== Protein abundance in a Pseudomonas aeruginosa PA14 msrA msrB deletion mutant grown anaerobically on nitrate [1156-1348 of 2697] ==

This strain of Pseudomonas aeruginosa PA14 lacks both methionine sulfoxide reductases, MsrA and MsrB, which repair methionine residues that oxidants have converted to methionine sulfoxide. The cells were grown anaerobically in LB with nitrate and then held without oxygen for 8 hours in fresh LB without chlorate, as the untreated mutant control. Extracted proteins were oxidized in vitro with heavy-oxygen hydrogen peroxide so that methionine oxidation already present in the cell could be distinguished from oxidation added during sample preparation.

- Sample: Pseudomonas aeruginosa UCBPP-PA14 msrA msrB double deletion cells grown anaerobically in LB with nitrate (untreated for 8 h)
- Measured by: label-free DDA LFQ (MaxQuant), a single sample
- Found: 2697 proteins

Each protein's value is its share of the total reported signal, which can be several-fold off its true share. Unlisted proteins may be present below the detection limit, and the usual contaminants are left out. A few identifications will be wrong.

{"Rank": 1156, "Gene": "grpE", "Protein name": "Protein GrpE", "Share (ppm)": 68}
{"Rank": 1157, "Gene": "PA14_01160", "Protein name": "Phage_base_V domain-containing protein", "Share (ppm)": 68}
{"Rank": 1158, "Gene": "hchA", "Protein name": "Protein/nucleic acid deglycase HchA", "Share (ppm)": 68}
{"Rank": 1159, "Gene": "hrpA", "Protein name": "Putative ATP-dependent helicase", "Share (ppm)": 68}
{"Rank": 1160, "Gene": "hitA", "Protein name": "Ferric iron-binding periplasmic protein HitA", "Share (ppm)": 68}
{"Rank": 1161, "Gene": "bkdA1", "Protein name": "2-oxoisovalerate dehydrogenase subunit alpha", "Share (ppm)": 68}
{"Rank": 1162, "Gene": "rubB", "Protein name": "Putative rubredoxin reductase", "Share (ppm)": 68}
{"Rank": 1163, "Gene": "rsmI", "Protein name": "Ribosomal RNA small subunit methyltransferase I", "Share (ppm)": 68}
{"Rank": 1164, "Gene": "fruR", "Protein name": "Catabolite repressor/activator", "Share (ppm)": 67}
{"Rank": 1165, "Gene": "cysM", "Protein name": "Cysteine synthase", "Share (ppm)": 67}
{"Rank": 1166, "Gene": "PA14_13690", "Protein name": "Putative methyltransferase", "Share (ppm)": 67}
{"Rank": 1167, "Gene": "rph", "Protein name": "Ribonuclease PH", "Share (ppm)": 67}
{"Rank": 1168, "Gene": "PA14_61360", "Protein name": "Putative acetyltransferase", "Share (ppm)": 67}
{"Rank": 1169, "Gene": "PA14_42010", "Protein name": "Putative glutamine amidotransferase", "Share (ppm)": 67}
{"Rank": 1170, "Gene": "PA14_04040", "Protein name": "DUF2059 domain-containing protein", "Share (ppm)": 67}
{"Rank": 1171, "Gene": "rpoN", "Protein name": "RNA polymerase sigma-54 factor", "Share (ppm)": 67}
{"Rank": 1172, "Gene": "plsB", "Protein name": "Glycerol-3-phosphate acyltransferase", "Share (ppm)": 66}
{"Rank": 1173, "Gene": "PA14_05050", "Protein name": "dITP/XTP pyrophosphatase", "Share (ppm)": 66}
{"Rank": 1174, "Gene": "yadF", "Protein name": "Carbonic anhydrase", "Share (ppm)": 66}
{"Rank": 1175, "Gene": "yjfH", "Protein name": "23S rRNA (guanosine-2-O-)-methyltransferase RlmB", "Share (ppm)": 66}
{"Rank": 1176, "Gene": "PA14_40070", "Protein name": "Putative glutathione S-transferase", "Share (ppm)": 66}
{"Rank": 1177, "Gene": "PA14_61430", "Protein name": "Aminopeptidase", "Share (ppm)": 65}
{"Rank": 1178, "Gene": "PA14_67860", "Protein name": "Putative ABC-type amino acid transporter", "Share (ppm)": 65}
{"Rank": 1179, "Gene": "cas3", "Protein name": "CRISPR-associated nuclease/helicase Cas3 subtype I-F/YPEST", "Share (ppm)": 65}
{"Rank": 1180, "Gene": "slyA", "Protein name": "Putative transcriptional regulator, MarR family", "Share (ppm)": 65}
{"Rank": 1181, "Gene": "PA14_39070", "Protein name": "Peptidase inhibitor I78 family protein", "Share (ppm)": 65}
{"Rank": 1182, "Gene": "PA14_71030", "Protein name": "Putative glycine betaine/L-proline ABC transporter, periplasmic component", "Share (ppm)": 65}
{"Rank": 1183, "Gene": "PA14_21900", "Protein name": "Putative HAD-superfamily hydrolase", "Share (ppm)": 65}
{"Rank": 1184, "Gene": "aroF-1", "Protein name": "Phospho-2-dehydro-3-deoxyheptonate aldolase", "Share (ppm)": 65}
{"Rank": 1185, "Gene": "PA14_24990", "Protein name": "LprI domain-containing protein", "Share (ppm)": 65}
{"Rank": 1186, "Gene": "dnaX", "Protein name": "DNA polymerase III subunit gamma/tau", "Share (ppm)": 65}
{"Rank": 1187, "Gene": "PA14_41930", "Protein name": "Putative acetyltransferase", "Share (ppm)": 65}
{"Rank": 1188, "Gene": "hslV", "Protein name": "ATP-dependent protease subunit HslV", "Share (ppm)": 64}
{"Rank": 1189, "Gene": "narK2", "Protein name": "Nitrate/nitrite transporter", "Share (ppm)": 64}
{"Rank": 1190, "Gene": "rpoZ", "Protein name": "DNA-directed RNA polymerase subunit omega", "Share (ppm)": 64}
{"Rank": 1191, "Gene": "hemA", "Protein name": "Glutamyl-tRNA reductase", "Share (ppm)": 64}
{"Rank": 1192, "Gene": "exsD", "Protein name": "Uncharacterized protein", "Share (ppm)": 64}
{"Rank": 1193, "Gene": "PA14_25210", "Protein name": "Probable S-methyl-5-thioinosine phosphorylase", "Share (ppm)": 64}
{"Rank": 1194, "Gene": "aroC", "Protein name": "Chorismate synthase", "Share (ppm)": 63}
{"Rank": 1195, "Gene": "ccmH", "Protein name": "Cytochrome c-type biogenesis protein", "Share (ppm)": 63}
{"Rank": 1196, "Gene": "PA14_22730", "Protein name": "Histidine kinase", "Share (ppm)": 63}
{"Rank": 1197, "Gene": "pdhA", "Protein name": "Pyruvate dehydrogenase E1 component subunit alpha", "Share (ppm)": 63}
{"Rank": 1198, "Gene": "PA14_68530", "Protein name": "Putative 3-hydroxyacyl-CoA dehydrogenase, NAD binding domain", "Share (ppm)": 63}
{"Rank": 1199, "Gene": "ftsK", "Protein name": "DNA translocase FtsK", "Share (ppm)": 63}
{"Rank": 1200, "Gene": "hisB", "Protein name": "Imidazoleglycerol-phosphate dehydratase", "Share (ppm)": 63}
{"Rank": 1201, "Gene": "dsrE", "Protein name": "Putative sulfur reductase protein", "Share (ppm)": 62}
{"Rank": 1202, "Gene": "PA14_43290", "Protein name": "Putative lipoprotein", "Share (ppm)": 62}
{"Rank": 1203, "Gene": "waaC", "Protein name": "Lipopolysaccharide heptosyltransferase I", "Share (ppm)": 62}
{"Rank": 1204, "Gene": "PA14_57170", "Protein name": "Histidine kinase", "Share (ppm)": 62}
{"Rank": 1205, "Gene": "radA", "Protein name": "DNA repair protein RadA", "Share (ppm)": 62}
{"Rank": 1206, "Gene": "PA14_50930", "Protein name": "Uncharacterized protein", "Share (ppm)": 62}
{"Rank": 1207, "Gene": "PA14_52930", "Protein name": "Probable transcriptional regulator", "Share (ppm)": 62}
{"Rank": 1208, "Gene": "hisC2", "Protein name": "Histidinol-phosphate aminotransferase", "Share (ppm)": 62}
{"Rank": 1209, "Gene": "btuE", "Protein name": "Glutathione peroxidase", "Share (ppm)": 61}
{"Rank": 1210, "Gene": "PA14_04510", "Protein name": "G domain-containing protein", "Share (ppm)": 61}
{"Rank": 1211, "Gene": "PA14_49330", "Protein name": "DLH domain-containing protein", "Share (ppm)": 61}
{"Rank": 1212, "Gene": "PA14_65720", "Protein name": "Putative lipoprotein", "Share (ppm)": 61}
{"Rank": 1213, "Gene": "nirD", "Protein name": "Siroheme decarboxylase", "Share (ppm)": 61}
{"Rank": 1214, "Gene": "PA14_12330", "Protein name": "PhoH family protein", "Share (ppm)": 61}
{"Rank": 1215, "Gene": "rlmG", "Protein name": "Ribosomal RNA large subunit methyltransferase G", "Share (ppm)": 61}
{"Rank": 1216, "Gene": "PA14_25220", "Protein name": "Peptidoglycan-binding protein CsiV", "Share (ppm)": 61}
{"Rank": 1217, "Gene": "PA14_19600", "Protein name": "HopJ type III effector protein", "Share (ppm)": 61}
{"Rank": 1218, "Gene": "cysD", "Protein name": "Sulfate adenylyltransferase subunit 2", "Share (ppm)": 60}
{"Rank": 1219, "Gene": "minC", "Protein name": "Probable septum site-determining protein MinC", "Share (ppm)": 60}
{"Rank": 1220, "Gene": "PA14_70360", "Protein name": "DUF4124 domain-containing protein", "Share (ppm)": 60}
{"Rank": 1221, "Gene": "PA14_56660", "Protein name": "Probable xenobiotic reductase B", "Share (ppm)": 60}
{"Rank": 1222, "Gene": "PA14_41160", "Protein name": "Putative ATP-binding component of ABC transporter", "Share (ppm)": 60}
{"Rank": 1223, "Gene": "ribF", "Protein name": "Riboflavin biosynthesis protein", "Share (ppm)": 60}
{"Rank": 1224, "Gene": "PA14_13350", "Protein name": "Imm52 domain-containing protein", "Share (ppm)": 60}
{"Rank": 1225, "Gene": "phuR", "Protein name": "Putative haem/haemoglobin uptake outer membrane receptor PhuR", "Share (ppm)": 60}
{"Rank": 1226, "Gene": "PA14_64440", "Protein name": "Oxaloacetate decarboxylase", "Share (ppm)": 60}
{"Rank": 1227, "Gene": "PA14_41950", "Protein name": "Putative enoyl-CoA hydratase/isomerase", "Share (ppm)": 60}
{"Rank": 1228, "Gene": "yaaJ", "Protein name": "Putative Na+/alanine symporter", "Share (ppm)": 60}
{"Rank": 1229, "Gene": "PA14_08450", "Protein name": "Putative membrane protein", "Share (ppm)": 59}
{"Rank": 1230, "Gene": "PA14_60920", "Protein name": "Putative cobalamin synthesis protein/P47K family protein", "Share (ppm)": 59}
{"Rank": 1231, "Gene": "PA14_44100", "Protein name": "Uncharacterized protein", "Share (ppm)": 59}
{"Rank": 1232, "Gene": "PA14_24740", "Protein name": "Uncharacterized protein", "Share (ppm)": 59}
{"Rank": 1233, "Gene": "PA14_19380", "Protein name": "Putative transcriptional regulator", "Share (ppm)": 59}
{"Rank": 1234, "Gene": "mraZ", "Protein name": "Transcriptional regulator MraZ", "Share (ppm)": 58}
{"Rank": 1235, "Gene": "ftsE", "Protein name": "Cell division ATP-binding protein FtsE", "Share (ppm)": 58}
{"Rank": 1236, "Gene": "PA14_38140", "Protein name": "Putative glutamine synthetase", "Share (ppm)": 58}
{"Rank": 1237, "Gene": "ppnP", "Protein name": "Pyrimidine/purine nucleoside phosphorylase", "Share (ppm)": 58}
{"Rank": 1238, "Gene": "sbcB", "Protein name": "Exodeoxyribonuclease I", "Share (ppm)": 58}
{"Rank": 1239, "Gene": "PA14_00490", "Protein name": "Putative hemolysin activation/secretion protein", "Share (ppm)": 58}
{"Rank": 1240, "Gene": "hprA", "Protein name": "Glycerate dehydrogenase", "Share (ppm)": 58}
{"Rank": 1241, "Gene": "ccoO", "Protein name": "Putative cytochrome c oxidase, cbb3-type, subunit II", "Share (ppm)": 57}
{"Rank": 1242, "Gene": "lpxA", "Protein name": "Acyl-[acyl-carrier-protein]--UDP-N-acetylglucosamine O-acyltransferase", "Share (ppm)": 57}
{"Rank": 1243, "Gene": "phhA", "Protein name": "Phe-4-monooxygenase", "Share (ppm)": 57}
{"Rank": 1244, "Gene": "PA14_35790", "Protein name": "Putative homospermidine synthase", "Share (ppm)": 57}
{"Rank": 1245, "Gene": "PA14_57110", "Protein name": "Putative mechanosensitive ion channel family protein", "Share (ppm)": 56}
{"Rank": 1246, "Gene": "PA14_67460", "Protein name": "Putative lipoprotein", "Share (ppm)": 56}
{"Rank": 1247, "Gene": "amrR", "Protein name": "Putative transcriptional regulator", "Share (ppm)": 56}
{"Rank": 1248, "Gene": "dnaB", "Protein name": "Replicative DNA helicase", "Share (ppm)": 56}
{"Rank": 1249, "Gene": "rsfS", "Protein name": "Ribosomal silencing factor RsfS", "Share (ppm)": 56}
{"Rank": 1250, "Gene": "PA14_44430", "Protein name": "FixH family protein", "Share (ppm)": 56}
{"Rank": 1251, "Gene": "aceK", "Protein name": "Isocitrate dehydrogenase kinase/phosphatase", "Share (ppm)": 56}
{"Rank": 1252, "Gene": "folE2", "Protein name": "GTP cyclohydrolase 1", "Share (ppm)": 56}
{"Rank": 1253, "Gene": "PA14_57900", "Protein name": "3-deoxy-D-manno-octulosonate 8-phosphate phosphatase KdsC", "Share (ppm)": 56}
{"Rank": 1254, "Gene": "PA14_62190", "Protein name": "Tetratricopeptide repeat protein", "Share (ppm)": 56}
{"Rank": 1255, "Gene": "PA14_14170", "Protein name": "Putative glutathione S-transferase", "Share (ppm)": 56}
{"Rank": 1256, "Gene": "PA14_69950", "Protein name": "Putative acetyl-CoA hydrolase/transferase", "Share (ppm)": 56}
{"Rank": 1257, "Gene": "PA14_34330", "Protein name": "Putative transmembrane protein", "Share (ppm)": 56}
{"Rank": 1258, "Gene": "fliM", "Protein name": "Flagellar motor switch protein FliM", "Share (ppm)": 55}
{"Rank": 1259, "Gene": "PA14_03370", "Protein name": "Zinc-ribbon domain-containing protein", "Share (ppm)": 55}
{"Rank": 1260, "Gene": "smpB", "Protein name": "SsrA-binding protein", "Share (ppm)": 55}
{"Rank": 1261, "Gene": "gmd", "Protein name": "GDP-mannose 4,6-dehydratase", "Share (ppm)": 55}
{"Rank": 1262, "Gene": "ndh", "Protein name": "NADH dehydrogenase", "Share (ppm)": 55}
{"Rank": 1263, "Gene": "yadG", "Protein name": "Putative ABC transporter, ATP-binding protein", "Share (ppm)": 55}
{"Rank": 1264, "Gene": "mxaA", "Protein name": "Putative non-ribosomal peptide synthetase", "Share (ppm)": 55}
{"Rank": 1265, "Gene": "dppD", "Protein name": "Di/tripeptide transport ATP-binding protein DppD", "Share (ppm)": 55}
{"Rank": 1266, "Gene": "aprF", "Protein name": "Alkaline protease secretion outer membrane protein AprF", "Share (ppm)": 55}
{"Rank": 1267, "Gene": "msrA", "Protein name": "Peptide methionine sulfoxide reductase MsrA", "Share (ppm)": 55}
{"Rank": 1268, "Gene": "btuB", "Protein name": "Putative tonB-dependent receptor", "Share (ppm)": 55}
{"Rank": 1269, "Gene": "proC", "Protein name": "Pyrroline-5-carboxylate reductase", "Share (ppm)": 55}
{"Rank": 1270, "Gene": "tyrS", "Protein name": "Tyrosine--tRNA ligase", "Share (ppm)": 55}
{"Rank": 1271, "Gene": "nqrA", "Protein name": "Na(+)-translocating NADH-quinone reductase subunit A", "Share (ppm)": 54}
{"Rank": 1272, "Gene": "hisF", "Protein name": "Imidazole glycerol phosphate synthase subunit HisF", "Share (ppm)": 54}
{"Rank": 1273, "Gene": "PA14_34010", "Protein name": "Type VI secretion system baseplate subunit TssF", "Share (ppm)": 54}
{"Rank": 1274, "Gene": "arnB", "Protein name": "UDP-4-amino-4-deoxy-L-arabinose--oxoglutarate aminotransferase", "Share (ppm)": 54}
{"Rank": 1275, "Gene": "msbA", "Protein name": "Transport protein MsbA", "Share (ppm)": 54}
{"Rank": 1276, "Gene": "PA14_54340", "Protein name": "DUF4845 domain-containing protein", "Share (ppm)": 54}
{"Rank": 1277, "Gene": "nadB", "Protein name": "L-aspartate oxidase", "Share (ppm)": 54}
{"Rank": 1278, "Gene": "PA14_21830", "Protein name": "DUF1232 domain-containing protein", "Share (ppm)": 54}
{"Rank": 1279, "Gene": "PA14_61590", "Protein name": "Putative sugar nucleotide epimerase", "Share (ppm)": 54}
{"Rank": 1280, "Gene": "cobO", "Protein name": "Corrinoid adenosyltransferase", "Share (ppm)": 54}
{"Rank": 1281, "Gene": "wbpM", "Protein name": "Nucleotide sugar epimerase/dehydratase WbpM", "Share (ppm)": 54}
{"Rank": 1282, "Gene": "lasR", "Protein name": "Transcriptional regulator LasR", "Share (ppm)": 54}
{"Rank": 1283, "Gene": "PA14_39390", "Protein name": "Ribosomal protein S6 modification enzyme", "Share (ppm)": 53}
{"Rank": 1284, "Gene": "PA14_03490", "Protein name": "Putative decarboxylase", "Share (ppm)": 53}
{"Rank": 1285, "Gene": "PA14_31850", "Protein name": "Putative protease", "Share (ppm)": 53}
{"Rank": 1286, "Gene": "PA14_19610", "Protein name": "DUF1244 domain-containing protein", "Share (ppm)": 53}
{"Rank": 1287, "Gene": "PA14_07780", "Protein name": "Putative phosphotransferase", "Share (ppm)": 53}
{"Rank": 1288, "Gene": "aspP", "Protein name": "ADP-ribose diphosphatase", "Share (ppm)": 53}
{"Rank": 1289, "Gene": "PA14_03163", "Protein name": "DUF4065 domain-containing protein", "Share (ppm)": 53}
{"Rank": 1290, "Gene": "cmoA", "Protein name": "Carboxy-S-adenosyl-L-methionine synthase", "Share (ppm)": 53}
{"Rank": 1291, "Gene": "PA14_60350", "Protein name": "Peptidyl-prolyl cis-trans isomerase", "Share (ppm)": 53}
{"Rank": 1292, "Gene": "PA14_05160", "Protein name": "Pyridoxal phosphate homeostasis protein", "Share (ppm)": 53}
{"Rank": 1293, "Gene": "PA14_33900", "Protein name": "Putative aldehyde dehydrogenase", "Share (ppm)": 53}
{"Rank": 1294, "Gene": "truD", "Protein name": "tRNA pseudouridine synthase D", "Share (ppm)": 52}
{"Rank": 1295, "Gene": "modA", "Protein name": "Molybdate-binding periplasmic protein modA", "Share (ppm)": 52}
{"Rank": 1296, "Gene": "PA14_57680", "Protein name": "Putative hydrolase", "Share (ppm)": 52}
{"Rank": 1297, "Gene": "PA14_71640", "Protein name": "Putative transcriptional regulator, LysR family", "Share (ppm)": 52}
{"Rank": 1298, "Gene": "secF", "Protein name": "Protein-export membrane protein SecF", "Share (ppm)": 52}
{"Rank": 1299, "Gene": "ribD", "Protein name": "Riboflavin biosynthesis protein RibD", "Share (ppm)": 52}
{"Rank": 1300, "Gene": "pcm", "Protein name": "Protein-L-isoaspartate O-methyltransferase", "Share (ppm)": 52}
{"Rank": 1301, "Gene": "PA14_41680", "Protein name": "Putative phosphoenolpyruvate synthase regulatory protein", "Share (ppm)": 52}
{"Rank": 1302, "Gene": "phzH", "Protein name": "Potential phenazine-modifying enzyme", "Share (ppm)": 52}
{"Rank": 1303, "Gene": "PA14_58580", "Protein name": "PKHD-type hydroxylase PA14_58580", "Share (ppm)": 51}
{"Rank": 1304, "Gene": "nuoL", "Protein name": "NADH dehydrogenase I chain L", "Share (ppm)": 51}
{"Rank": 1305, "Gene": "PA14_28920", "Protein name": "Putative chaperone", "Share (ppm)": 51}
{"Rank": 1306, "Gene": "lnt", "Protein name": "Apolipoprotein N-acyltransferase", "Share (ppm)": 51}
{"Rank": 1307, "Gene": "aptA", "Protein name": "Beta-alanine--pyruvate transaminase", "Share (ppm)": 51}
{"Rank": 1308, "Gene": "PA14_16740", "Protein name": "Putative carboxyvinyl-carboxyphosphonate phosphorylmutase", "Share (ppm)": 51}
{"Rank": 1309, "Gene": "ptsN", "Protein name": "Nitrogen regulatory IIA protein", "Share (ppm)": 51}
{"Rank": 1310, "Gene": "PA14_53300", "Protein name": "Alkyl hydroperoxide reductase C", "Share (ppm)": 51}
{"Rank": 1311, "Gene": "ycfJ", "Protein name": "Putative outer membrane protein", "Share (ppm)": 51}
{"Rank": 1312, "Gene": "betT", "Protein name": "Putative holine-glycine betaine transporter", "Share (ppm)": 50}
{"Rank": 1313, "Gene": "rpoS", "Protein name": "RNA polymerase sigma factor RpoS", "Share (ppm)": 50}
{"Rank": 1314, "Gene": "wspE", "Protein name": "Histidine kinase", "Share (ppm)": 50}
{"Rank": 1315, "Gene": "PA14_16560", "Protein name": "Putative lipoprotein", "Share (ppm)": 50}
{"Rank": 1316, "Gene": "PA14_26420", "Protein name": "Putative TonB-dependent receptor", "Share (ppm)": 50}
{"Rank": 1317, "Gene": "PA14_31870", "Protein name": "Putative RND efflux membrane fusion protein", "Share (ppm)": 50}
{"Rank": 1318, "Gene": "dnr", "Protein name": "Transcriptional regulator Dnr", "Share (ppm)": 50}
{"Rank": 1319, "Gene": "mreC", "Protein name": "Cell shape-determining protein MreC", "Share (ppm)": 50}
{"Rank": 1320, "Gene": "cynS", "Protein name": "Cyanate hydratase", "Share (ppm)": 50}
{"Rank": 1321, "Gene": "PA14_58270", "Protein name": "DUF2138 domain-containing protein", "Share (ppm)": 49}
{"Rank": 1322, "Gene": "psrA", "Protein name": "Transcriptional regulator PsrA", "Share (ppm)": 49}
{"Rank": 1323, "Gene": "pstB", "Protein name": "Phosphate ABC transporter, ATP-binding protein", "Share (ppm)": 49}
{"Rank": 1324, "Gene": "prfH", "Protein name": "Putative peptide chain release factor", "Share (ppm)": 49}
{"Rank": 1325, "Gene": "cadA", "Protein name": "Putative metal-transporting P-type ATPase", "Share (ppm)": 49}
{"Rank": 1326, "Gene": "rsaL", "Protein name": "Regulatory protein RsaL", "Share (ppm)": 49}
{"Rank": 1327, "Gene": "yfdZ", "Protein name": "Putative aminotransferase", "Share (ppm)": 49}
{"Rank": 1328, "Gene": "PA14_50590", "Protein name": "Probable heat shock protein (Hsp90 family)", "Share (ppm)": 49}
{"Rank": 1329, "Gene": "PA14_28280", "Protein name": "Putative phenazine biosynthesis protein, PhzF family", "Share (ppm)": 49}
{"Rank": 1330, "Gene": "merP", "Protein name": "Periplasmic mercury ion-binding protein", "Share (ppm)": 49}
{"Rank": 1331, "Gene": "PA14_52610", "Protein name": "Possible threonine aldolase", "Share (ppm)": 49}
{"Rank": 1332, "Gene": "kinB", "Protein name": "Histidine kinase", "Share (ppm)": 49}
{"Rank": 1333, "Gene": "nuoH", "Protein name": "NADH-quinone oxidoreductase subunit H", "Share (ppm)": 49}
{"Rank": 1334, "Gene": "PA14_36670", "Protein name": "DUF72 domain-containing protein", "Share (ppm)": 49}
{"Rank": 1335, "Gene": "hutC", "Protein name": "Histidine utilization genes repressor protein", "Share (ppm)": 49}
{"Rank": 1336, "Gene": "edaA", "Protein name": "2-dehydro-3-deoxy-phosphogluconate aldolase", "Share (ppm)": 48}
{"Rank": 1337, "Gene": "tolR", "Protein name": "Tol-Pal system protein TolR", "Share (ppm)": 48}
{"Rank": 1338, "Gene": "yfbQ", "Protein name": "Putative aminotransferase", "Share (ppm)": 48}
{"Rank": 1339, "Gene": "PA14_44120", "Protein name": "Putative 3-hydroxyisobutyrate dehydrogenase", "Share (ppm)": 48}
{"Rank": 1340, "Gene": "rhdA", "Protein name": "Sulfurtransferase", "Share (ppm)": 48}
{"Rank": 1341, "Gene": "PA14_45970", "Protein name": "Putative cation-transporting P-type ATPase", "Share (ppm)": 48}
{"Rank": 1342, "Gene": "treA", "Protein name": "Periplasmic trehalase", "Share (ppm)": 48}
{"Rank": 1343, "Gene": "PA14_06960", "Protein name": "Putative oxidoreductase", "Share (ppm)": 48}
{"Rank": 1344, "Gene": "purU1", "Protein name": "Formyltetrahydrofolate deformylase", "Share (ppm)": 48}
{"Rank": 1345, "Gene": "cysQ", "Protein name": "3(2),5-bisphosphate nucleotidase CysQ", "Share (ppm)": 48}
{"Rank": 1346, "Gene": "PA14_41080", "Protein name": "Putative hydroxyacylglutathione hydrolase", "Share (ppm)": 47}
{"Rank": 1347, "Gene": "PA14_45930", "Protein name": "EAL domain-containing protein", "Share (ppm)": 47}
{"Rank": 1348, "Gene": "PA14_57180", "Protein name": "Corrinoid adenosyltransferase", "Share (ppm)": 47}